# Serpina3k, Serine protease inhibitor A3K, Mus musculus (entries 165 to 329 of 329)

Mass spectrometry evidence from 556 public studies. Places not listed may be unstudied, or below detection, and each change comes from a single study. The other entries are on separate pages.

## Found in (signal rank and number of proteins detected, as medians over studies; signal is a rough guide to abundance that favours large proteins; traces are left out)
• cardiomyocytes  no. 3100 of 5800 (2 studies, 2800 to 3300)
• nucleus pulposus  no. 2700 of 4300 (1 study)
• hippocampal CA pyramidal cell layer  no. 2500 of 3800 (1 study)
• forearm bone  no. 3300 of 6400 (1 study)
• spermatocytes  no. 3400 of 7000 (1 study)
• kidney tubules  no. 3200 of 6100 (2 studies)
• colon epithelial cells  no. 3900 of 7300 (2 studies, 3600 to 4200)
• anterior presomitic mesoderm  no. 4400 of 7500 (1 study)
• colon epithelium (Mus musculus with Citrobacter rodentium)  no. 4100 of 6300 (1 study)
• somites  no. 4700 of 7500 (1 study)

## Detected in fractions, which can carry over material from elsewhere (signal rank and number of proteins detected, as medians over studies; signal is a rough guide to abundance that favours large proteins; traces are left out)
• blood serum, glycoprotein enrichment  no. 2 of 600 (1 study)
• blood serum, depleted of abundant proteins  no. 10 of 740 (5 studies, 3 to 49)
• blood serum, HDL  no. 12 of 610 (1 study)
• blood plasma, depleted of abundant proteins  no. 9 of 130 (2 studies, 5 to 13)
• lung, soluble fraction  no. 39 of 1900 (1 study)
• blood serum, extracellular vesicles (Mus musculus with Leishmania infantum)  no. 16 of 280 (1 study)
• blood plasma, extracellular vesicles  no. 39 of 1500 (3 studies, 19 to 280)
• blood plasma, extracellular vesicles (Mus musculus with Homo sapiens with Plasmodium vivax)  no. 19 of 250 (1 study)
• lung, insoluble fraction  no. 56 of 2000 (1 study)
• feces, extracellular proteins (Mus musculus with microbial community)  no. 25 of 370 (1 study)
• primary hepatocytes, culture medium  no. 71 of 2900 (1 study)
• cerebrospinal fluid, depleted of abundant proteins  no. 21 of 220 (1 study)
• blood serum, VLDL  no. 54 of 960 (1 study)
• placenta, extracellular vesicles  no. 66 of 1200 (1 study)
• skeletal muscle, cytosol  no. 91 of 1500 (1 study)
• blood plasma, VLDL  no. 43 of 240 (1 study)
• lung, nuclear extract  no. 260 of 7400 (1 study)
• triceps brachii muscle, soluble fraction  no. 110 of 720 (1 study)
• bronchoalveolar lavage fluid, extracellular vesicles  no. 92 of 330 (1 study)
• skeletal muscle, soluble fraction  no. 300 of 3100 (1 study)
• heart, membranes  no. 360 of 3800 (2 studies, 200 to 510)
• heart left ventricle, soluble fraction  no. 400 of 3800 (1 study)
• sciatic nerve, myelin  no. 230 of 1000 (1 study)
• kidney, nuclear extract  no. 620 of 7200 (1 study)
• gastrocnemius muscle, soluble fraction  no. 490 of 4300 (1 study)
• tail tendon, soluble fraction  no. 380 of 2600 (1 study)
• skeletal muscle, myofibrillar fraction  no. 250 of 1100 (1 study)
• gonadal white adipocytes, culture medium  no. 670 of 6900 (1 study)
• liver, post-nuclear supernatant  no. 510 of 3800 (1 study)
• small intestine, extracellular vesicles  no. 260 of 900 (1 study)
• cerebral cortex, cytosol  no. 790 of 8200 (1 study)
• liver, membranes  no. 550 of 3500 (1 study)
• heart, mitochondria  no. 380 of 1600 (4 studies, 240 to 560)
• lung, integral membranes  no. 450 of 2200 (1 study)
• liver, mitochondria  no. 480 of 2200 (5 studies, 310 to 660)
• adipocytes, extracellular vesicles  no. 470 of 1800 (1 study)
• liver, cytoplasm  no. 960 of 6600 (1 study)
• brain, extracellular vesicles  no. 720 of 3700 (1 study)
• primary hepatocytes, insoluble fraction  no. 570 of 2200 (1 study)
• urinary bladder, integral membranes  no. 530 of 1800 (1 study)
• hippocampus, cytosol  no. 1200 of 7800 (1 study)
• liver, nuclear extract  no. 1800 of 6500 (1 study)

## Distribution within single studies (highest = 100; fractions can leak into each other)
• podocytes 100, mesangial cells 32
• lung 100, heart 79, liver 51, kidney 47, down to cerebellum 26
• liver 100, kidney 98, brain 34
• tendon 100, skeletal muscle 31, muscle-tendon junction 17
• cerebellum 100, hippocampus 61, cerebral cortex 22
• kidney 100, liver 98, brain 21
• subcutaneous white adipose tissue 100, gonadal adipose tissue 65, heart 51, kidney 38, down to brain 5
• sciatic nerve 100, paw skin 57, dorsal root ganglion 23, dorsal spinal cord 7
• fractions of 4T1 cells: motile vesicles 100, 2800 g pellet 35, small extracellular vesicles 33, large extracellular vesicles 3

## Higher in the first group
• LPS (4 h) vs saline — aorta of C57BL/6J mice — 3-fold (n=3)
• Candida albicans infection vs naive, in wild-type mice — blood plasma of C57BL/6J wild-type mice — 1.6-fold (n=6)
• yeast infection (72 h) vs naive, in wild-type mice — blood plasma of 8-week-old C57BL/6J wild-type mice — 1.6-fold (n=6)
• LPS vs unstimulated — neutrophil extracellular traps released by mouse bone marrow neutrophils — 1.5-fold (n=3)
• 4 weeks vs 1 week of age — brain of C57BL/6J mice — 3.1-fold (n=9)
• JQ1 vs no inhibitor, both with poly I:C — extracellular vesicles from bronchoalveolar lavage fluid of C57BL/6J mice — 2.8-fold (n=6)
• ZL0454 vs no inhibitor, both with poly I:C — extracellular vesicles from bronchoalveolar lavage fluid of C57BL/6J mice — 2.8-fold (n=6)
• cold (6 °C) for 24 h vs thermoneutrality (30 °C) — crude mitochondrial fraction from brown adipose tissue of adult mice — 1.7-fold (n=3)
• cold (6 °C) for 7 days vs thermoneutrality (30 °C) — crude mitochondrial fraction from brown adipose tissue of adult mice — 1.9-fold (n=3)
• unstable plaque vs healthy plaque-free artery — carotid artery and aortic vessel segments of ApoE-/- C57BL/6J mice on a high-fat diet after tandem stenosis surgery — 1.7-fold (n=8)
• C. rodentium-attached vs non-attached cells, wild-type infection at 6 dpi — EpCAM+ colonic epithelial cells sorted from distal colon of C57BL/6 mice — 1.8-fold (n=3)
• C. rodentium-attached vs non-attached cells, CRM12 infection at 6 dpi — EpCAM+ colonic epithelial cells sorted from distal colon of C57BL/6 mice — 1.6-fold (n=3)
• lysolecithin lesion at 7 dpi vs no injection — corpus callosum of mice — 3.9-fold (n=4)
• lysolecithin lesion at 14 dpi vs no injection — corpus callosum of mice — 1.9-fold (n=5)
• muscle-specific Taz knockout vs wild type, both on high-fat control diet — gastrocnemius muscle of adult male mice — 1.5-fold (n=5)
• unilateral ureteral obstruction vs sham operation — kidney of adult mice — 2.1-fold (n=5)
• 4 weeks vs 1 week of age — kidney of C57BL/6J mice — 6.2-fold (n=10)
• sepsis-associated acute kidney injury vs sepsis without kidney injury, both 24 h after LPS — kidney of adult male C57BL/6 mice — 1.5-fold (n=6)
• ischemia-reperfusion injury vs sham, both on control diet — kidney of male mice — 1.9-fold (n=3)
• ischemia-reperfusion injury vs sham, both on methionine-deprived diet — kidney of male mice — 2-fold (n=3)
• SEKI melanoma xenograft cachexia vs tumour-free controls, females — liver of BALB/c nude mice — 1.8-fold (n=2)
• HPRT1 DsiRNA lipid nanoparticles vs no lipid nanoparticles, wild type — liver of mice — 2.8-fold (n=3)
• high-fat diet vs normal chow diet — liver of adult male C57BL/6J mice — 1.5-fold (n=2)
• 4 weeks vs 1 week of age — liver of C57BL/6J mice — 14-fold (n=10)
• treadmill exercise training vs sedentary, both on a high-fat diet — liver of mice — 2.2-fold (n=8)
• LPS vs saline control — lung of adult male C57BL/6 mice — 2-fold (n=3)
• LPS plus insulin vs saline control — lung of adult male C57BL/6 mice — 2.1-fold (n=3)
• bleomycin vs saline, in Vcan heterozygous mice — lung tissue of mice — 1.7-fold (n=3)
• bleomycin (21 days) vs PBS, in wild type — lung of adult C57BL/6J mice — 1.6-fold (n=3)
• cerulein-induced acute pancreatitis vs sham — pancreas of mice — 2.9-fold (n=6)
• rd10 retinal degeneration vs wild type — retinas of young adult C57BL/6J mice raised in the dark until P28 then in cyclic light — 1.9-fold (n=6)
• Pkp2 conditional knockout vs control — right ventricle of mice — 1.8-fold (n=5)
• skin incision vs sham — skin of mice — 2.8-fold (n=3)
• 4 weeks vs 1 week of age — spleen of C57BL/6J mice — 35-fold (n=10)
• 8 weeks vs 4 weeks of age — spleen of C57BL/6J mice — 1.8-fold (n=10)
• smooth muscle-specific LRP1 knockout vs wild type — superior mesenteric artery of 14-week-old mice — 2.3-fold (n=4)
• corneal abrasion (18 h) vs basal, in Pax6+/+ mice — tears of adult female mice — 26-fold (n=5)
• corneal abrasion (18 h) vs basal, in Pax6+/- mutant mice — tears of adult female mice — 49-fold (n=5)
• corneal abrasion (18 h) vs basal, in Pax6+/- mutant mice — tears of adult male mice — 3.9-fold (n=5)

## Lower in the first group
• trametinib plus nintedanib (3 days) vs untreated — secreted proteins in concentrated culture supernatant of mouse 9091 pancreatic cancer cells — quantified only in 9091 control (n=3)
• trametinib plus nintedanib (7 days) vs untreated — secreted proteins in concentrated culture supernatant of mouse 9091 pancreatic cancer cells — quantified only in 9091 control (n=3)
• obese vs lean mice, SEC-isolated AdEVs — adipocyte-derived extracellular vesicles from epididymal white adipose tissue of male C57BL/6J mice, isolated by size-exclusion chromatography — 2.5-fold (n=4)
• high-fat diet vs regular chow diet, 6 months — aorta of Ldlr-deficient mice — 1.5-fold (n=4)
• LmnaG609G/G609G progeria (Mmp13+/+) vs wild type — aortic arch of 10-week-old mice (formalin-fixed, paraffin-embedded) — 2.6-fold (n=5)
• high-fat diet vs chow diet, both without exercise — blood plasma of male C57BL/6J mice — 1.5-fold (n=11)
• 5 days after Trypanosoma brucei brucei infection vs before infection, in control Black mice — blood plasma of C57BL/6 (Black) mice — 2.5-fold (n=4)
• 5 days after Trypanosoma brucei brucei infection vs before infection, in haptoglobin-knockout mice — blood plasma of haptoglobin-knockout mice — 2.1-fold (n=4)
• 12 days after Trypanosoma brucei brucei infection vs before infection, in haptoglobin-knockout mice — blood plasma of haptoglobin-knockout mice — 2.9-fold (n=3)
• malaria-associated ARDS at 7 days post-infection vs uninfected control — serum of adult male DBA/2 mice — 1.9-fold (n=4)
• malaria-associated ARDS at 9 days post-infection vs uninfected control — serum of adult male DBA/2 mice — 1.7-fold (n=4)
• malaria-associated ARDS at 7 days post-infection vs uninfected control — TCA/acetone-precipitated serum of adult male DBA/2 mice — 1.6-fold (n=4)
• malaria-associated ARDS at 9 days post-infection vs uninfected control — TCA/acetone-precipitated serum of adult male DBA/2 mice — 1.7-fold (n=4)
• adenine-induced chronic kidney disease vs control diet, both vehicle-treated — blood serum of adult male C57BL/6JCrl mice — 1.9-fold (n=5)
• CD3/CD28 stimulation for 48 h vs not stimulated, Foxk1 knockout — CD8+ T cells from wild-type mice — 6.7-fold (n=4)
• germ-free vs conventional microbiota — cecum of adult female C57BL/6J mice — 3.9-fold (n=7)
• neonatal vs normal-hearing adult — cochleae of male BALB/c mice vs cochleae of adult male BALB/c mice — 4.1-fold (n=3)
• DSS colitis day 38 vs healthy — decellularized extracellular matrix of colon from mice — 3.2-fold (n=5)
• 4 weeks high-fat diet then 4 weeks chow vs 8 weeks regular chow — epididymal visceral white adipose tissue of mice — 1.8-fold (n=5)
• Rbm20-R636Q homozygous (DCM) vs wild type, both given PBS — hearts of mice — 1.5-fold (n=4)
• wild-type Citrobacter rodentium infection vs uninfected — intestinal epithelial cells isolated from the colon of mice — 3-fold (n=2)
• old (20 months) vs young (3 months) — left ventricle of male C57BL/6J mice — 2-fold (n=5)
• CCl4 vs olive oil control — liver of male C57BL/6 mice — 2-fold (n=3)
• IMT vs vehicle, both on a chow diet — ultrapure mitochondria isolated from liver of adult male C57BL/6N mice on a chow diet — 1.7-fold (n=3)
• high-fat diet alternating with ketogenic diet vs high-fat diet alone — liver of adult male C57BL/6J mice — 1.6-fold (n=2)
• hepatocyte GR knockout vs GFP control, unfed at zeitgeber time 12 — liver of adult Nr3c1 fl/fl mice — 2.2-fold (n=6)
• hepatocyte GR knockout vs GFP control, fed at zeitgeber time 18 — liver of adult Nr3c1 fl/fl mice — 1.8-fold (n=6)
• hepatocyte Tsc1 knockout vs wild type — livers of adult female mice after 24 h fasting — 2-fold (n=4)
• hepatocyte Tsc1 knockout with RagA GTP vs wild type — livers of adult female mice after 24 h fasting — 4.7-fold (n=4)
• high-fat diet vs regular chow diet, 6 months — liver of Ldlr-deficient mice — 2.3-fold (n=6)
• liver-specific Lonp1 knockout vs wild type — liver of mice — 5-fold (n=3)
• high-fat diet vs normal chow diet — liver of mice — 2.7-fold (n=8)
• Adh5 knockout vs wild type, both bleomycin-treated — lung of adult C57BL/6J mice — 1.5-fold (n=3)
• 4F mini-oocytes (day 21) vs in vivo fully grown oocytes — oocyte-like cells (mini-oocytes) induced in culture from mouse embryonic stem cells vs fully grown oocytes collected from ovaries of mice — quantified only in In vivo oocytes (n=3)
• 8F mini-oocytes (day 21) vs in vivo fully grown oocytes — oocyte-like cells (mini-oocytes) induced in culture from mouse embryonic stem cells vs fully grown oocytes collected from ovaries of mice — quantified only in In vivo oocytes (n=3)
• high-fat diet vs low-fat diet — pancreas of C57BL/6J mice — 5.2-fold (n=12)
• 24 h 2D culture of primary hepatocytes vs whole liver — primary hepatocytes isolated from liver of adult male C57BL/6NTac mice and 2D-cultured vs liver of adult male C57BL/6NTac mice — 2.4-fold (n=8)
• old (20 months) vs young (3 months) — right atrium of male C57BL/6J mice — 2.1-fold (n=5)
• zygotene vs leptotene spermatocytes — sorted male germ cells from mouse testis — 2.8-fold (n=3)
• early pachytene vs zygotene spermatocytes — sorted male germ cells from mouse testis — 4.1-fold (n=3)
• old (20 months) vs young (3 months) — ventricular septum of male C57BL/6J mice — 2.1-fold (n=5)
• 5% protein vs 20% protein diet, both high-carbohydrate, wild type — white adipose tissue of mice — 2.6-fold (n=4)

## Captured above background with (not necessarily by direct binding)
• anti-Z-AAT immunoprecipitation in PiZ mice vs in wild-type mice — anti-human alpha-1 antitrypsin immunoprecipitates from livers of male C57BL/6J mice — 6.7-fold (n=4)
• PSD-targeted TurboID vs no TurboID — streptavidin pull-downs from somatosensory cortex of Sim1-Cre mice (layer 5 PT neurons) — 2.4-fold (n=2)
• neurofascin-155-TurboID proximity labelling vs no-TurboID control — streptavidin pull-downs from sternocleidomastoid muscle of biotin-injected mice — quantified only in Nfasc-TurboID (n=2)

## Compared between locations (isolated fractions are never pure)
• MoVes vs small EVs — extracellular vesicles from mouse 4T1 breast cancer cells — 3.3-fold higher (n=3)
• MoVes vs large EVs — extracellular vesicles from mouse 4T1 breast cancer cells — 32-fold higher (n=3)
• dorsal spinal cord vs dorsal root ganglia — Mus musculus — 3.3-fold lower (n=6)
• heart vs skeletal muscle — Mus musculus — 2-fold higher (n=4)
• kidney vs brain — Mus musculus — 2.9-fold higher (n=2)
• kidney vs brain — Mus musculus — 4.7-fold higher (n=2)
• kidney vs liver, ZT4 — Mus musculus nuclear extract — 4.2-fold higher (n=3)
• kidney vs liver, ZT7 — Mus musculus nuclear extract — 2-fold higher (n=3)
• left atrium vs left ventricle — heart tissue of mice — 1.5-fold higher (n=3)
• liver vs brain — Mus musculus — 2.9-fold higher (n=2)
• pericentric heterochromatin vs whole nuclei, liver — Mus musculus liver — 81-fold lower (n=3)
• liver vs brain — Mus musculus — 4.6-fold higher (n=2)
• lung vs liver — Mus musculus membranes — 1.7-fold higher (n=3)
• lung vs liver, ZT7 — Mus musculus nuclear extract — 8.8-fold higher (n=3)
• lung vs liver, ZT10 — Mus musculus nuclear extract — 2.9-fold higher (n=3)
• sorted mast cells vs total peritoneal exudate cells — Mus musculus — 4.6-fold higher (n=6)
• podocytes vs endothelial cells — Mus musculus — 4.3-fold higher (n=5)
• epithelial cell-enriched fraction vs whole jejunum tissue — Mus musculus — 2.5-fold lower (n=9)
• tendon vs central muscle — soleus muscle of mice, dissected into parts — 3.5-fold higher (n=4)
• tendon vs muscle-tendon junction — soleus muscle of mice, dissected into parts — 5.4-fold higher (n=4)